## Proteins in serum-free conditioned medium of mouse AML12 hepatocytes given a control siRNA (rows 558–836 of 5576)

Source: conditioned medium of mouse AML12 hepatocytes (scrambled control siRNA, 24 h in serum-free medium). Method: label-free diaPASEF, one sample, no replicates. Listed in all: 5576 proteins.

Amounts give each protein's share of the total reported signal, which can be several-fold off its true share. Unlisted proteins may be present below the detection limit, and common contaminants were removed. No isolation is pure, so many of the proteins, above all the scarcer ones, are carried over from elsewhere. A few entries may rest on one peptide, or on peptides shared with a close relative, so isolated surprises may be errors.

| rank | gene | description | share (%) |
| --- | --- | --- | --- |
| 558 | Usp5 | Ubiquitin carboxyl-terminal hydrolase 5 | 0.04 |
| 559 | Cox6b1 | Cytochrome c oxidase subunit 6B1 | 0.04 |
| 560 | Rpl22 | Large ribosomal subunit protein eL22 | 0.04 |
| 561 | Twf1 | Twinfilin-1 | 0.04 |
| 562 | Sumo3 | Small ubiquitin-related modifier 3 | 0.04 |
| 563 | Elob | Elongin-B | 0.04 |
| 564 | Snrpa | U1 small nuclear ribonucleoprotein A | 0.039 |
| 565 | Pdgfc | Platelet-derived growth factor C | 0.039 |
| 566 | Ubtf | Nucleolar transcription factor 1 | 0.039 |
| 567 | Psme3 | Proteasome activator complex subunit 3 | 0.039 |
| 568 | Otub1 | Ubiquitin thioesterase OTUB1 | 0.039 |
| 569 | Rpl21 | Large ribosomal subunit protein eL21 | 0.039 |
| 570 | Epb41l2 | Band 4.1-like protein 2 | 0.039 |
| 571 | Arl3 | ADP-ribosylation factor-like protein 3 | 0.039 |
| 572 | Gpi | Glucose-6-phosphate isomerase | 0.039 |
| 573 | Dars1 | Aspartate--tRNA ligase, cytoplasmic | 0.039 |
| 574 | Adam10 | Disintegrin and metalloproteinase domain-containing protein 10 | 0.039 |
| 575 | Utp18 | U3 small nucleolar RNA-associated protein 18 homolog | 0.039 |
| 576 | Ppp4r2 | Serine/threonine-protein phosphatase 4 regulatory subunit 2 | 0.039 |
| 577 | Ccdc43 | Coiled-coil domain-containing protein 43 | 0.039 |
| 578 | Efna1 | Ephrin-A1 | 0.039 |
| 579 | Eif2s2 | Eukaryotic translation initiation factor 2 subunit 2 | 0.039 |
| 580 | Rpl10 | Large ribosomal subunit protein uL16 | 0.038 |
| 581 | Septin7 | Septin-7 | 0.038 |
| 582 | Aplp2 | Amyloid beta precursor like protein 2 | 0.038 |
| 583 | Rpn1 | Dolichyl-diphosphooligosaccharide--protein glycosyltransferase subunit 1 | 0.038 |
| 584 | Fhl3 | Four and a half LIM domains protein 3 | 0.038 |
| 585 | Smap | Small acidic protein | 0.038 |
| 586 | Pdgfb | Platelet-derived growth factor subunit B | 0.038 |
| 587 | Ssb | Lupus La protein homolog | 0.038 |
| 588 | Lsm2 | U6 snRNA-associated Sm-like protein LSm2 | 0.038 |
| 589 | Pin4 | Peptidyl-prolyl cis-trans isomerase NIMA-interacting 4 | 0.038 |
| 590 | Kpnb1 | Importin subunit beta-1 | 0.037 |
| 591 | Gmps | GMP synthase [glutamine-hydrolyzing] | 0.037 |
| 592 | Chmp1b1/Chmp1b2 | Charged multivesicular body protein 1B1 | 0.037 |
| 593 | Srrt | Serrate RNA effector molecule homolog | 0.037 |
| 594 | Mepce | 7SK snRNA methylphosphate capping enzyme | 0.037 |
| 595 | Uba2 | SUMO-activating enzyme subunit 2 | 0.037 |
| 596 | Sema3e | Semaphorin-3E | 0.037 |
| 597 | Tbcb | Tubulin-folding cofactor B | 0.037 |
| 598 | Gpd1l | Glycerol-3-phosphate dehydrogenase 1-like protein | 0.037 |
| 599 | Hspa4l | Heat shock 70 kDa protein 4L | 0.037 |
| 600 | Zcchc8 | Zinc finger CCHC domain-containing protein 8 | 0.037 |
| 601 | Psat1 | Phosphoserine aminotransferase | 0.037 |
| 602 | Psme2 | Proteasome activator complex subunit 2 | 0.036 |
| 603 | Ftl1 | Ferritin light chain 1 | 0.036 |
| 604 | Rrs1 | Ribosome biogenesis regulatory protein homolog | 0.036 |
| 605 | Ppl | Periplakin | 0.036 |
| 606 | Nop58 | Nucleolar protein 58 | 0.036 |
| 607 | Zc3h4 | Zinc finger CCCH domain-containing protein 4 | 0.036 |
| 608 | Rpl27a | Large ribosomal subunit protein uL15 | 0.036 |
| 609 | Rcc2 | Protein RCC2 | 0.036 |
| 610 | Ccar1 | Cell division cycle and apoptosis regulator protein 1 | 0.036 |
| 611 | Scaf4 | SR-related and CTD-associated factor 4 | 0.036 |
| 612 | Rpl34 | Large ribosomal subunit protein eL34 | 0.036 |
| 613 | Ctnna1 | Catenin alpha-1 | 0.035 |
| 614 | Lamtor5 | Ragulator complex protein LAMTOR5 | 0.035 |
| 615 | Calu | Calumenin | 0.035 |
| 616 | Cab39l | Calcium-binding protein 39-like | 0.035 |
| 617 | Nans | N-acetylneuraminate-9-phosphate synthase | 0.035 |
| 618 | Cpsf6 | Cleavage and polyadenylation specificity factor subunit 6 | 0.035 |
| 619 | Ostf1 | Osteoclast-stimulating factor 1 | 0.035 |
| 620 | Ccdc86 | Coiled-coil domain-containing protein 86 | 0.035 |
| 621 | Rpl35 | Large ribosomal subunit protein uL29 | 0.035 |
| 622 | Bicra | BRD4-interacting chromatin-remodeling complex-associated protein | 0.035 |
| 623 | Ppp2cb/Ppp2ca | Serine/threonine-protein phosphatase 2A catalytic subunit beta isoform | 0.035 |
| 624 | Ktn1 | Kinectin | 0.035 |
| 625 | Arpc4 | Actin-related protein 2/3 complex subunit 4 | 0.035 |
| 626 | Gpkow | G-patch domain and KOW motifs-containing protein | 0.035 |
| 627 | Lsm14a | Protein LSM14 homolog A | 0.035 |
| 628 | Cobll1 | Cordon-bleu protein-like 1 | 0.035 |
| 629 | Fam3c | Protein FAM3C | 0.034 |
| 630 | Rrbp1 | Ribosome-binding protein 1 | 0.034 |
| 631 | Capza1/Capza2 | F-actin-capping protein subunit alpha-1 | 0.034 |
| 632 | Inhbb | Inhibin beta B chain | 0.034 |
| 633 | Ppp1r18 | Phostensin | 0.034 |
| 634 | Ltbp4 | Latent-transforming growth factor beta-binding protein 4 | 0.034 |
| 635 | Arpc3 | Actin-related protein 2/3 complex subunit 3 | 0.034 |
| 636 | Polr1a | DNA-directed RNA polymerase I subunit RPA1 | 0.034 |
| 637 | Plec | Plectin | 0.034 |
| 638 | Hspa4 | Heat shock 70 kDa protein 4 | 0.034 |
| 639 | Ppp1r12a | Protein phosphatase 1 regulatory subunit 12A | 0.034 |
| 640 | Afm | Afamin | 0.034 |
| 641 | Cyb5a | Cytochrome b5 | 0.034 |
| 642 | Gtf2f2 | General transcription factor IIF subunit 2 | 0.034 |
| 643 | Fkbp1a | Peptidyl-prolyl cis-trans isomerase FKBP1A | 0.034 |
| 644 | Tpr | Nucleoprotein TPR | 0.034 |
| 645 | Lsr | Lipolysis-stimulated lipoprotein receptor | 0.034 |
| 646 | Lsm12 | Protein LSM12 | 0.034 |
| 647 | Rps5 | Small ribosomal subunit protein uS7 | 0.034 |
| 648 | Ppid | Peptidyl-prolyl cis-trans isomerase D | 0.033 |
| 649 | Kitlg | Kit ligand | 0.033 |
| 650 | Add1 | Alpha-adducin | 0.033 |
| 651 | Fgfr3 | Fibroblast growth factor receptor 3 | 0.033 |
| 652 | Myef2 | Myelin expression factor 2 | 0.033 |
| 653 | Fblim1 | Filamin-binding LIM protein 1 | 0.033 |
| 654 | Sh3bgrl3 | SH3 domain-binding glutamic acid-rich-like protein 3 | 0.033 |
| 655 | Baz1b | Tyrosine-protein kinase BAZ1B | 0.033 |
| 656 | Eif4g1 | Eukaryotic translation initiation factor 4 gamma 1 | 0.033 |
| 657 | Psmd1 | 26S proteasome non-ATPase regulatory subunit 1 | 0.033 |
| 658 | S100a13 | Protein S100-A13 | 0.033 |
| 659 | Wnk1 | Serine/threonine-protein kinase WNK1 | 0.033 |
| 660 | Pea15 | Astrocytic phosphoprotein PEA-15 | 0.033 |
| 661 | Eif4h | Eukaryotic translation initiation factor 4H | 0.033 |
| 662 | Fxr1 | RNA-binding protein FXR1 | 0.033 |
| 663 | Igfbp3 | Insulin-like growth factor-binding protein 3 | 0.033 |
| 664 | Rpl10a | Large ribosomal subunit protein uL1 | 0.033 |
| 665 | Ube2v1/Ube2v2 | Ubiquitin-conjugating enzyme E2 variant 1 | 0.032 |
| 666 | Hdlbp | Vigilin | 0.032 |
| 667 | Efhd2 | EF-hand domain-containing protein D2 | 0.032 |
| 668 | Tcof1 | Treacle protein | 0.032 |
| 669 | Flnb | Filamin-B | 0.032 |
| 670 | Rbm17 | Splicing factor 45 | 0.032 |
| 671 | Capzb | F-actin-capping protein subunit beta | 0.032 |
| 672 | Nop56 | Nucleolar protein 56 | 0.032 |
| 673 | Pnn | Pinin | 0.032 |
| 674 | Rhoc/Rhoa | Rho-related GTP-binding protein RhoC | 0.032 |
| 675 | Abi1 | Abl interactor 1 | 0.032 |
| 676 | Vegfa | Vascular endothelial growth factor A, long form | 0.031 |
| 677 | Vcl | Vinculin | 0.031 |
| 678 | Usp8 | Ubiquitin carboxyl-terminal hydrolase 8 | 0.031 |
| 679 | Myh10/Myh9 | Myosin-10 | 0.031 |
| 680 | Pdcd6ip | Programmed cell death 6-interacting protein | 0.031 |
| 681 | P4hb | Protein disulfide-isomerase | 0.031 |
| 682 | Shtn1 | Shootin-1 | 0.031 |
| 683 | Prl2c2 | Prolactin-2C2 | 0.031 |
| 684 | Eif4a3 | Eukaryotic initiation factor 4A-III | 0.031 |
| 685 | Atp6v1g1 | V-type proton ATPase subunit G 1 | 0.031 |
| 686 | Ddx17/Ddx5 | Probable ATP-dependent RNA helicase DDX17 | 0.031 |
| 687 | Gng12 | Guanine nucleotide-binding protein G(I)/G(S)/G(O) subunit gamma-12 | 0.031 |
| 688 | Me1 | NADP-dependent malic enzyme | 0.031 |
| 689 | Bola2 | BolA-like protein 2 | 0.031 |
| 690 | Uso1 | General vesicular transport factor p115 | 0.03 |
| 691 | Eif6 | Eukaryotic translation initiation factor 6 | 0.03 |
| 692 | Adnp | Activity-dependent neuroprotector homeobox protein | 0.03 |
| 693 | Pin1 | Peptidyl-prolyl cis-trans isomerase NIMA-interacting 1 | 0.03 |
| 694 | Rbm34 | RNA-binding protein 34 | 0.03 |
| 695 | Akap8 | A-kinase anchor protein 8 | 0.03 |
| 696 | Vcam1 | Vascular cell adhesion protein 1 | 0.03 |
| 697 | Dhfr | Dihydrofolate reductase | 0.03 |
| 698 | Pdgfa | Platelet-derived growth factor subunit A | 0.03 |
| 699 | Carhsp1 | Calcium-regulated heat stable protein 1 | 0.03 |
| 700 | Tpd52 | Tumor protein D52 | 0.03 |
| 701 | Coro1b | Coronin-1B | 0.03 |
| 702 | Ddx1 | ATP-dependent RNA helicase DDX1 | 0.03 |
| 703 | Mfge8 | Lactadherin | 0.03 |
| 704 | Rprd1b | Regulation of nuclear pre-mRNA domain-containing protein 1B | 0.03 |
| 705 | Sart1 | U4/U6.U5 tri-snRNP-associated protein 1 | 0.03 |
| 706 | Rab11b | Ras-related protein Rab-11B | 0.03 |
| 707 | Rpl36a | Large ribosomal subunit protein eL42 | 0.03 |
| 708 | Nelfa | Negative elongation factor A | 0.029 |
| 709 | Farsb | Phenylalanine--tRNA ligase beta subunit | 0.029 |
| 710 | Cdkn2aip | CDKN2A-interacting protein | 0.029 |
| 711 | Pfdn5 | Prefoldin subunit 5 | 0.029 |
| 712 | Znf706 | Zinc finger protein 706 | 0.029 |
| 713 | Zfand6 | AN1-type zinc finger protein 6 | 0.029 |
| 714 | Srp9 | Signal recognition particle 9 kDa protein | 0.029 |
| 715 | Rps4x | Small ribosomal subunit protein eS4 | 0.029 |
| 716 | Mcm2 | DNA replication licensing factor MCM2 | 0.029 |
| 717 | Mybbp1a | Myb-binding protein 1A | 0.029 |
| 718 | Bag3 | BAG family molecular chaperone regulator 3 | 0.029 |
| 719 | Eloc | Elongin-C | 0.029 |
| 720 | Atp5f1a | ATP synthase F(1) complex subunit alpha, mitochondrial | 0.029 |
| 721 | Alcam | CD166 antigen | 0.029 |
| 722 | Akr1a1 | Aldo-keto reductase family 1 member A1 | 0.029 |
| 723 | Nudcd2 | NudC domain-containing protein 2 | 0.029 |
| 724 | Rpap3 | RNA polymerase II-associated protein 3 | 0.029 |
| 725 | Mtap | S-methyl-5'-thioadenosine phosphorylase | 0.029 |
| 726 | Nfu1 | NFU1 iron-sulfur cluster scaffold homolog, mitochondrial | 0.029 |
| 727 | Add2 | Beta-adducin | 0.029 |
| 728 | Hnrnpul1 | Heterogeneous nuclear ribonucleoprotein U-like protein 1 | 0.029 |
| 729 | Ahctf1 | Protein ELYS | 0.028 |
| 730 | Rsl1d1 | Ribosomal L1 domain-containing protein 1 | 0.028 |
| 731 | Son | Protein SON | 0.028 |
| 732 | Eci1 | Enoyl-CoA delta isomerase 1, mitochondrial | 0.028 |
| 733 | Nts | Neurotensin/neuromedin N | 0.028 |
| 734 | Snrpb/Snrpn | Small nuclear ribonucleoprotein-associated protein B | 0.028 |
| 735 | Etfb | Electron transfer flavoprotein subunit beta | 0.028 |
| 736 | Luc7l3 | Luc7-like protein 3 | 0.028 |
| 737 | Msi2 | RNA-binding protein Musashi homolog 2 | 0.028 |
| 738 | U2surp | U2 snRNP-associated SURP motif-containing protein | 0.028 |
| 739 | Uchl3 | Ubiquitin carboxyl-terminal hydrolase isozyme L3 | 0.028 |
| 740 | Psmd4 | 26S proteasome non-ATPase regulatory subunit 4 | 0.028 |
| 741 | Dbnl | Drebrin-like protein | 0.028 |
| 742 | P10404 | MLV-related proviral Env polyprotein | 0.028 |
| 743 | Dynll1/Dynll2 | Dynein light chain 1, cytoplasmic | 0.028 |
| 744 | Acyp1 | Acylphosphatase-1 | 0.028 |
| 745 | Pspc1 | Paraspeckle component 1 | 0.028 |
| 746 | Timm10 | Mitochondrial import inner membrane translocase subunit Tim10 | 0.028 |
| 747 | Arcn1 | Coatomer subunit delta | 0.028 |
| 748 | Ctsz | Cathepsin Z | 0.028 |
| 749 | Septin11/Septin8 | Septin-11 | 0.028 |
| 750 | Cnpy2 | Protein canopy homolog 2 | 0.028 |
| 751 | Psmd11 | 26S proteasome non-ATPase regulatory subunit 11 | 0.028 |
| 752 | Snx18 | Sorting nexin-18 | 0.028 |
| 753 | Ptk2 | Focal adhesion kinase 1 | 0.028 |
| 754 | Raly | RNA-binding protein Raly | 0.027 |
| 755 | Rac1 | Ras-related C3 botulinum toxin substrate 1 | 0.027 |
| 756 | Hprt1 | Hypoxanthine-guanine phosphoribosyltransferase | 0.027 |
| 757 | Mcm6 | DNA replication licensing factor MCM6 | 0.027 |
| 758 | Iqgap1 | Ras GTPase-activating-like protein IQGAP1 | 0.027 |
| 759 | Enah | Protein enabled homolog | 0.027 |
| 760 | Ube2i | SUMO-conjugating enzyme UBC9 | 0.027 |
| 761 | Ptk2b | Protein-tyrosine kinase 2-beta | 0.027 |
| 762 | Atxn2 | Ataxin-2 | 0.027 |
| 763 | Dnajc9 | DnaJ homolog subfamily C member 9 | 0.027 |
| 764 | Znf428 | Zinc finger protein 428 | 0.027 |
| 765 | Ugdh | UDP-glucose 6-dehydrogenase | 0.027 |
| 766 | Smarce1 | SWI/SNF-related matrix-associated actin-dependent regulator of chromatin subfamily E member 1 | 0.027 |
| 767 | Gar1 | H/ACA ribonucleoprotein complex subunit 1 | 0.027 |
| 768 | Shisa5 | Protein shisa-5 | 0.027 |
| 769 | Fam107b | Protein FAM107B | 0.027 |
| 770 | Ciao1 | Probable cytosolic iron-sulfur protein assembly protein CIAO1 | 0.027 |
| 771 | Bop1 | Ribosome biogenesis protein BOP1 | 0.027 |
| 772 | Cnot3 | CCR4-NOT transcription complex subunit 3 | 0.027 |
| 773 | Pfdn2 | Prefoldin subunit 2 | 0.027 |
| 774 | Itgb1 | Integrin beta-1 | 0.027 |
| 775 | Cct8 | T-complex protein 1 subunit theta | 0.027 |
| 776 | Ppp1r2 | Protein phosphatase inhibitor 2 | 0.027 |
| 777 | Ppp2r1a | Serine/threonine-protein phosphatase 2A 65 kDa regulatory subunit A alpha isoform | 0.027 |
| 778 | H2az1/H2az2 | Histone H2A.Z | 0.027 |
| 779 | Efcab14 | EF-hand calcium-binding domain-containing protein 14 | 0.026 |
| 780 | Lsm7 | U6 snRNA-associated Sm-like protein LSm7 | 0.026 |
| 781 | Gcc1 | GRIP and coiled-coil domain-containing protein 1 | 0.026 |
| 782 | Rab7a | Ras-related protein Rab-7a | 0.026 |
| 783 | Tpd52l2 | Tumor protein D54 | 0.026 |
| 784 | Dcun1d1 | DCN1-like protein 1 | 0.026 |
| 785 | Cxcl1 | Growth-regulated alpha protein | 0.026 |
| 786 | Dpf2 | Zinc finger protein ubi-d4 | 0.026 |
| 787 | Rcn2 | Reticulocalbin-2 | 0.026 |
| 788 | Tecr | Very-long-chain enoyl-CoA reductase | 0.026 |
| 789 | Smad2/Smad3 | Mothers against decapentaplegic homolog 2 | 0.026 |
| 790 | Peg3 | Paternally-expressed gene 3 protein | 0.026 |
| 791 | Cct2 | T-complex protein 1 subunit beta | 0.026 |
| 792 | Adrm1 | Proteasomal ubiquitin receptor ADRM1 | 0.026 |
| 793 | Fth1 | Ferritin heavy chain | 0.026 |
| 794 | Sf3b6 | Splicing factor 3B subunit 6 | 0.026 |
| 795 | Ubxn7 | UBX domain-containing protein 7 | 0.026 |
| 796 | Smu1 | WD40 repeat-containing protein SMU1 | 0.026 |
| 797 | Hspa9 | Stress-70 protein, mitochondrial | 0.026 |
| 798 | Cstf2/Cstf2t | Cleavage stimulation factor subunit 2 | 0.026 |
| 799 | Bzw1 | eIF5-mimic protein 2 | 0.026 |
| 800 | Eif2s1 | Eukaryotic translation initiation factor 2 subunit 1 | 0.026 |
| 801 | Smarca4 | SWI/SNF-related matrix-associated actin-dependent regulator of chromatin subfamily A member 4 | 0.026 |
| 802 | Ube2g1 | Ubiquitin-conjugating enzyme E2 G1 | 0.026 |
| 803 | Sltm | SAFB-like transcription modulator | 0.026 |
| 804 | Lbp | Lipopolysaccharide-binding protein | 0.026 |
| 805 | Ranbp3 | Ran-binding protein 3 | 0.026 |
| 806 | Ncam1 | Neural cell adhesion molecule 1 | 0.026 |
| 807 | Minpp1 | Multiple inositol polyphosphate phosphatase 1 | 0.026 |
| 808 | Polr2d | DNA-directed RNA polymerase II subunit RPB4 | 0.026 |
| 809 | Hddc3 | Guanosine-3',5'-bis(diphosphate) 3'-pyrophosphohydrolase MESH1 | 0.026 |
| 810 | Kpna3 | Importin subunit alpha-4 | 0.026 |
| 811 | Cdc26 | Anaphase-promoting complex subunit CDC26 | 0.026 |
| 812 | Cand1 | Cullin-associated NEDD8-dissociated protein 1 | 0.026 |
| 813 | Chd5/Chd4 | Chromodomain-helicase-DNA-binding protein 5 | 0.025 |
| 814 | Larp4 | La-related protein 4 | 0.025 |
| 815 | Sf3a3 | Splicing factor 3A subunit 3 | 0.025 |
| 816 | Akr1c13 | Aldo-keto reductase family 1 member C13 | 0.025 |
| 817 | Cd81 | CD81 antigen | 0.025 |
| 818 | Serpinb6 | Serpin B6 | 0.025 |
| 819 | Cyrib | CYFIP-related Rac1 interactor B | 0.025 |
| 820 | Tinagl1 | Tubulointerstitial nephritis antigen-like | 0.025 |
| 821 | Ubap2l | Ubiquitin-associated protein 2-like | 0.025 |
| 822 | C2 | Complement C2 | 0.025 |
| 823 | Tcerg1 | Transcription elongation regulator 1 | 0.025 |
| 824 | Grb2 | Growth factor receptor-bound protein 2 | 0.025 |
| 825 | Ociad1 | OCIA domain-containing protein 1 | 0.025 |
| 826 | Psmd9 | 26S proteasome non-ATPase regulatory subunit 9 | 0.025 |
| 827 | Prnp | Major prion protein | 0.025 |
| 828 | Cep170 | Centrosomal protein of 170 kDa | 0.025 |
| 829 | Mob1b/Mob1a | MOB kinase activator 1B | 0.025 |
| 830 | Txndc17 | Thioredoxin domain-containing protein 17 | 0.025 |
| 831 | Aldh1a7/Aldh1a1 | Aldehyde dehydrogenase, cytosolic 1 | 0.025 |
| 832 | Lyar | Cell growth-regulating nucleolar protein | 0.025 |
| 833 | Masp1 | Mannan-binding lectin serine protease 1 | 0.025 |
| 834 | Rexo4 | RNA exonuclease 4 | 0.025 |
| 835 | Pfdn1 | Prefoldin subunit 1 | 0.025 |
| 836 | Snrpd2 | Small nuclear ribonucleoprotein Sm D2 | 0.025 |